## Homo sapiens P0DOX2, Immunoglobulin alpha-2 heavy chain

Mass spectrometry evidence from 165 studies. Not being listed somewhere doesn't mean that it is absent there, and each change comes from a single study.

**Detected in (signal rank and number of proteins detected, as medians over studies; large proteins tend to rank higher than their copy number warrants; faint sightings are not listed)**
* follicular fluid: rank 7 of 980 (1 study)
* kidney stone: rank 11 of 400 (1 study)
* tear fluid: rank 24 of 1100 (4 studies, 4 to 51)
* saliva (microbial community with Homo sapiens): rank 27 of 1100 (1 study)
* dermal interstitial fluid: rank 42 of 1300 (1 study)
* saliva: rank 28 of 470 (6 studies, 6 to 150)
* sonicate fluid: rank 52 of 1000 (1 study)
* anterior lens capsule: rank 130 of 5500 (1 study)
* gut microbiome (microbial community with Homo sapiens): rank 53 of 790 (1 study)
* colon: rank 140 of 4400 (4 studies, 8 to 210)
* feces (microbial community with Homo sapiens): rank 28 of 180 (3 studies, 28 to 40)
* cerebrospinal fluid (Homo sapiens with Streptococcus pneumoniae): rank 29 of 160 (1 study)
* aqueous humor: rank 80 of 740 (2 studies, 79 to 81)
* blood plasma: rank 60 of 320 (32 studies, middle half 19 to 91)
* blood serum: rank 71 of 340 (16 studies, middle half 18 to 99)
* upper respiratory tract swabs (Homo sapiens with Severe acute respiratory syndrome coronavirus 2): rank 140 of 1200 (1 study)
* cerebrospinal fluid: rank 110 of 630 (13 studies, middle half 78 to 200)
* lymph node perfusate: rank 180 of 1500 (1 study)
* wound fluid: rank 130 of 750 (1 study)
* breast milk: rank 120 of 460 (1 study)
* carotid artery: rank 290 of 2200 (1 study)
* kidney tubules: rank 480 of 5000 (1 study)
* tumor interstitial fluid: rank 340 of 2200 (1 study)
* lymph node: rank 320 of 2000 (1 study)
* vitreous humor: rank 180 of 600 (4 studies, 110 to 250)
* intestine: rank 400 of 2200 (1 study)
* carotid atherosclerotic plaque: rank 350 of 1600 (1 study)
* outer annulus fibrosus: rank 340 of 1500 (1 study)
* exhaled breath condensate: rank 150 of 270 (1 study)
* exhaled breath condensate (Homo sapiens with Mycobacterium tuberculosis): rank 140 of 240 (1 study)
* municipal wastewater influent (microbial community with Homo sapiens): rank 880 of 9000 (1 study)
* head and neck squamous cell carcinoma tumor: rank 890 of 9200 (1 study)
* cervix: rank 210 of 460 (1 study)
* thyroid: rank 420 of 1900 (1 study)
* left ventricle myocardium: rank 520 of 2800 (1 study)
* ileum: rank 630 of 3500 (1 study)
* vagina (microbial community with Homo sapiens): rank 250 of 520 (1 study)
* inner annulus fibrosus: rank 420 of 970 (1 study)
* coronary artery: rank 400 of 880 (1 study)
* intervertebral disc: rank 540 of 1400 (1 study)
* thrombus: rank 780 of 2300 (1 study)
* intervertebral disc (Homo sapiens with Mycobacterium tuberculosis): rank 620 of 1400 (1 study)
* high-grade glioma: rank 1100 of 4600 (1 study)
* melanoma: rank 1500 of 7300 (1 study)
* exocrine pancreas parenchyma: rank 1400 of 5900 (1 study)
* pancreatic stroma: rank 810 of 2000 (1 study)
* liver metastasis: rank 1600 of 7000 (1 study)
* left atrial appendage: rank 880 of 2200 (1 study)
* sural nerve: rank 610 of 920 (1 study)
* glomeruli: rank 830 of 1600 (1 study)
* colon mucosa: rank 1300 of 3300 (3 studies, 100 to 1500)
* meninges: rank 1100 of 2400 (1 study)
* nasal mucosa: rank 1500 of 4000 (1 study)
* placenta: rank 940 of 1600 (1 study)
* medulloblastoma: rank 2000 of 7200 (1 study)
* tubulointerstitium: rank 880 of 1300 (1 study)
* craniopharyngioma: rank 1500 of 3600 (1 study)
* adrenal gland: rank 2100 of 6300 (1 study)
* kidney tubulointerstitium: rank 2200 of 6800 (1 study)
* kidney cortex: rank 2200 of 6200 (1 study)
* glomerulus: rank 1200 of 1900 (1 study)
* right atrium: rank 2100 of 5200 (1 study)
* ovarian tumor: rank 3100 of 8900 (1 study)
* blood: rank 2000 of 3400 (1 study)
* leukemic stem/progenitor cells: rank 5400 of 7800 (1 study)

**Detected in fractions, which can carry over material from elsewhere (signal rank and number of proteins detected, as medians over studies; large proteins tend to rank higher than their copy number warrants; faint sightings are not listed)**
* bronchoalveolar lavage fluid, depleted of abundant proteins: rank 23 of 1700 (1 study)
* bone marrow, extracellular vesicles: rank 26 of 950 (1 study)
* wastewater, soluble fraction (Homo sapiens with Sus scrofa with Gallus gallus with Bos taurus with Rattus norvegicus with Mus musculus): rank 44 of 620 (1 study)
* cerebrospinal fluid, bead-enriched fraction: rank 66 of 880 (1 study)
* blood plasma, extracellular vesicles: rank 64 of 820 (6 studies, 12 to 600)
* blood plasma, perchloric acid-soluble fraction: rank 70 of 660 (1 study)
* blood serum, pH 3 aqueous phase fraction: rank 37 of 130 (1 study)
* blood serum, pH 7 detergent phase fraction: rank 45 of 170 (1 study)
* wound fluid, peptide fraction (<30 kDa filtrate): rank 140 of 840 (1 study)
* leukocyte- and platelet-rich fibrin, culture medium: rank 160 of 900 (1 study)
* blood plasma, depleted of abundant proteins: rank 150 of 760 (10 studies, middle half 100 to 210)
* liver, RIPA-soluble fraction: rank 270 of 2200 (1 study)
* blood serum, depleted of abundant proteins: rank 120 of 420 (5 studies, 29 to 280)
* carotid atherosclerotic plaque, extracellular vesicles: rank 240 of 1100 (1 study)

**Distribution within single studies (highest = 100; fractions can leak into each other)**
* fractions of blood plasma: whole 100, extracellular vesicles 92, depleted of abundant proteins 7

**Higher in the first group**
* extracellular vesicles isolated from human amniotic fluid | term vs second trimester gestation | 1.7× (n=6)
* blood plasma from adult human patients with a rare dermatological genetic disease vs blood plasma from adult human control patients | rare dermatological genetic disease patients vs control patients | 3× (n=5)
* ileal biopsies from patients with Crohn's disease | ulcer edge vs paired non-involved tissue | 1.8× (n=8)
* human OCI-Ly8 diffuse large B cell lymphoma cells | EZH2 inhibitor vs DMSO | 1.8× (n=4)
* human OCI-Ly8 diffuse large B cell lymphoma cells | DOT1L inhibitor plus EZH2 inhibitor vs DMSO | 1.8× (n=4)
* tissue-engineered human veins | reconditioning with whole blood vs decellularized | 5.1× (n=15)

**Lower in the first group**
* surgically resected breast tissue from patients with triple-negative breast cancer | triple-negative breast tumor vs matched adjacent non-tumor tissue | 7× (n=9)
* extracellular vesicles isolated from the interstitium of human colon tissue | colon tumour vs non-tumour mucosa | 2× (n=10)
* colon tissue of patients with metastatic colorectal cancer | primary colorectal carcinoma vs normal adjacent mucosa | 4.2× (n=4)
* colon tissue from colorectal cancer patients | colorectal cancer tumor vs adjacent normal tissue | 2× (n=45)
* colorectal carcinoma tissue vs colorectal adenoma tissue | colorectal cancer vs adenoma | 2× (n=30)

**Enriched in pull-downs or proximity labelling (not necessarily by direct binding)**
* pull-downs from human tear fluid | galectin-3 bead pull-down vs blocked control beads | 2.9× (n=3)

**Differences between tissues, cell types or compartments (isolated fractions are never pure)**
* Homo sapiens blood serum | IgA1 immune complex fraction vs monomeric IgA1 fraction | 7.6× lower (n=11)
* Homo sapiens blood serum | polymeric IgA1 fraction vs monomeric IgA1 fraction | 7.1× lower (n=9)
* Homo sapiens | red blood cells vs dermal interstitial fluid | 200× lower (n=5)